**Teashirt homolog 3 (TSHZ3) in Homo sapiens**

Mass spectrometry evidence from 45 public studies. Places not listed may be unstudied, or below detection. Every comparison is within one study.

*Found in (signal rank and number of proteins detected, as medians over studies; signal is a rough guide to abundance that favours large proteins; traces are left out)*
  TIG-3 cells: #3100 of 6700 (1 study)
  mesenchymal stem cells: #3900 of 6800 (1 study)
  induced pluripotent stem cells: #4700 of 8800 (2 studies, 4000 to 5300)
  U2OS cells: #4800 of 8000 (1 study)
  SH-SY5Y cells: #4600 of 7500 (3 studies, 4200 to 5000)
  embryoid bodies: #5200 of 9500 (1 study)
  HEK293T cells: #4800 of 7600 (1 study)
  synovial membrane: #4600 of 7000 (1 study)
  D283 Med cells: #5400 of 9600 (1 study)
  U937 cells: #4700 of 7300 (1 study)
  lymphoma cell lines: #5400 of 9100 (1 study)
  Ewing sarcoma cells: #4900 of 7300 (1 study)
  KCNR cells: #5400 of 8700 (1 study)
  iPSC-derived astrocytes (Homo sapiens with JC polyomavirus): #5100 of 7600 (1 study)
  1321N1 cells: #6200 of 11000 (1 study)
  HEK293 Flp-In cells: #5700 of 8400 (1 study)
  Mast97 cells: #5900 of 8700 (1 study)
  MAST109 cells: #6000 of 8700 (1 study)
  iPSC-derived dopaminergic neurons: #6000 of 8800 (1 study)
  HT-1080 cells: #6100 of 8900 (1 study)
  HEK293 cells: #6800 of 11000 (1 study)
  MDA-MB-468 cells: #7500 of 11000 (1 study)

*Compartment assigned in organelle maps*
  nucleus: NCI-H727 cells, HEK293 cells
  nucleoplasm: HEK293 cells
  nucleus/chromatin: U2OS cells

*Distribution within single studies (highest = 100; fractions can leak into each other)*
  thyroid cancer cells 100, bone cancer cell lines 77, soft tissue cancer cell lines 59, autonomic ganglia cancer cell lines 25
  HPB-ALL cells 100, RCH-ACV cells 87, REH cells 82, DND-41 cells 69, down to COG-LL-394h cells 11

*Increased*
  osteogenic induction for 14 days vs growth medium (day 0), control shRNA cells, in human ASC/TERT1 adipose-derived mesenchymal stem cells carrying a control shRNA vector: quantified only in shCtrl day 14 (n=3)
  MG132 (from 2 h after infection) vs no MG132, in vaccinia virus infection at 12 h, in human HFFF-TERT fibroblasts: 1.5x (n=3)
  differentiated vs undifferentiated, wild type, in human SH-SY5Y neuroblastoma cells: quantified only in Diff WT (n=3)

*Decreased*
  doxycycline-induced EWSR1-FLI1 knockdown vs untreated, in human CHLA-10 Ewing sarcoma cells with doxycycline-inducible EWSR1-FLI1 shRNA: 4x (n=3)
  embryoid body differentiation vs undifferentiated stem cells, in embryoid bodies differentiated from human HS980 embryonic stem cells vs human HS980 embryonic stem cells: 1.9x (n=3)
  chronic heat stress 39 °C for 4 days vs 37 °C, Hsp90β knockout, in human HEK293T cells: 3.5x (n=3)
  MG132 vs DMSO in complete medium, in human HEK293T cells: 1.7x (n=4)
  MG132 vs DMSO in cysteine-free medium, in human HEK293T cells: 2.2x (n=4)
  Inflachromene (5 days) vs untreated, in proliferative early-passage human IMR90 lung fibroblasts: 1.9x (n=3)
  day 1 vs day 0 of neuronal differentiation, in H9 human embryonic stem cells differentiating into induced neurons by NGN2 induction: 1.5x (n=2)
  day 2 vs day 0 of neuronal differentiation, in H9 human embryonic stem cells differentiating into induced neurons by NGN2 induction: 1.4x (n=2)
  day 4 vs day 0 of neuronal differentiation, in H9 human embryonic stem cells differentiating into induced neurons by NGN2 induction: 1.8x (n=2)
  day 6 vs day 0 of neuronal differentiation, in H9 human embryonic stem cells differentiating into induced neurons by NGN2 induction: 2.2x (n=2); this study has 2 more such comparisons
  day 7 of neuronal induction vs undifferentiated iPSCs, in human iPSC-derived cells carrying doxycycline-inducible NGN2, cultured feeder-free: quantified only in iPSC (n=3)
  day 14 of neuronal induction vs undifferentiated iPSCs, in human iPSC-derived cells carrying doxycycline-inducible NGN2, cultured feeder-free: quantified only in iPSC (n=3)

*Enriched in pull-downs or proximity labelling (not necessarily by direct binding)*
  RING1B pull-down vs IgG control, cycling cells, in anti-RING1B pull-downs from human fibroblasts vs anti-IgG pull-downs from human fibroblasts: quantified only in Cycling RING1B (n=3)
  RING1B pull-down vs IgG control, quiescent cells, in anti-RING1B pull-downs from human fibroblasts vs anti-IgG pull-downs from human fibroblasts: quantified only in Quiescent RING1B (n=3)
  BirA*-CAPAM pull-down vs BirA* alone, in streptavidin BioID pull-downs from human HEK293 T-REx Flp-In cells: 2.1x (n=3)
  BirA*-CAPAM pull-down vs NLS-BirA*, in streptavidin BioID pull-downs from human HEK293 T-REx Flp-In cells: 2.5x (n=3)
  METTL3-BirA* (C-terminal) pull-down vs BirA* alone, in streptavidin BioID pull-downs from human HEK293 T-REx Flp-In cells: 3.1x (n=4)
  BirA*-METTL3 (N-terminal) pull-down vs BirA* alone, in streptavidin BioID pull-downs from human HEK293 T-REx Flp-In cells: 2.4x (n=4)
  BirA-ADAR1 p110 EAA mutant vs BirA-GFP, untreated, in BioID proximity-labeling pull-downs from human Flp-In T-REx 293 cells: quantified only in p110 EAA untreated (n=3)
  BirA-ADAR1 p110 EAA mutant vs BirA-GFP, both interferon alpha 2a treated, in BioID proximity-labeling pull-downs from human Flp-In T-REx 293 cells: quantified only in p110 EAA IFN (n=3)
  EYA4-APEX vs cytosolic APEX, in APEX proximity-labelling streptavidin pull-downs from human HEK293 cells expressing mu-opioid receptor: 17x (n=3)
  BirA*-LSD1 pull-down vs BirA*-NLS, in streptavidin pull-downs from human HEK293T cells transiently expressing BirA* fusion proteins: 2.8x (n=3)
  HDAC1-BirA* pull-down vs BirA*-NLS, in streptavidin pull-downs from human HEK293T cells transiently expressing BirA* fusion proteins: 7.5x (n=3)
  BirA*-CoREST1 pull-down vs BirA*-NLS, in streptavidin pull-downs from human HEK293T cells transiently expressing BirA* fusion proteins: 5.1x (n=3)
  BirA*-PHF21A pull-down vs BirA*-NLS, in streptavidin pull-downs from human HEK293T cells transiently expressing BirA* fusion proteins: 3.8x (n=3)
  ZNF746 miniTurbo pull-down (DMSO) vs NLS-miniTurbo control, in streptavidin pull-downs of biotinylated proteins from human HEK293T cells expressing miniTurbo fusions: quantified only in ZNF746 DMSO (n=3)
  MBD3-3xFLAG pull-down vs untagged control pull-down, in anti-FLAG pull-downs from nuclear extract of human induced pluripotent stem cells: quantified only in MBD3-FLAG (n=3)
  IRF9-TurboID vs TurboID-GFP, both with IFN-α2 for 120 min, in streptavidin pull-downs of biotinylated proteins from human MRC-5/hTERT lung fibroblasts expressing TurboID fusions: quantified only in IRF9 120 min (n=3)
  NS5 BioID vs negative control, in BioID proximity-labelled proteins from human T-REx HEK293 cells: 4.7x (n=4)

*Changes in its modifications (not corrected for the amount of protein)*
  S325 phosphorylation (Q63HK5): 10% serum (10 min) vs untreated, in human cardiac myocytes (HCM) in culture: 9.4x higher (n=4)
  S584 phosphorylation (Q63HK5): vvDD-IL2 vaccinia virus infection vs mock, in human PANC-1 pancreatic carcinoma cells: 1.4x lower (n=4)
  S644 phosphorylation (Q63HK5): 10% serum (10 min) vs untreated, in human cardiac myocytes (HCM) in culture: 2.1x lower (n=4)
  S682 phosphorylation (Q63HK5): vvDD-IL2 vaccinia virus infection vs mock, in human PANC-1 pancreatic carcinoma cells: 1.3x lower (n=4)
  T431 phosphorylation (Q63HK5): 10% serum (10 min) vs untreated, in human cardiac myocytes (HCM) in culture: 5.2x higher (n=4)
  T431 phosphorylation (Q63HK5): 10% serum (10 min) vs untreated, in human ML-1 cells: 10x higher (n=4)
  T642 phosphorylation (Q63HK5): 10% serum (10 min) vs untreated, in human cardiac myocytes (HCM) in culture: 2x lower (n=4)
  T765 phosphorylation (Q63HK5): 10% serum (10 min) vs untreated, in human cardiac myocytes (HCM) in culture: 5.7x higher (n=4)
  T765 phosphorylation (Q63HK5): 10% serum (10 min) vs untreated, in human ML-1 cells: 17x higher (n=4)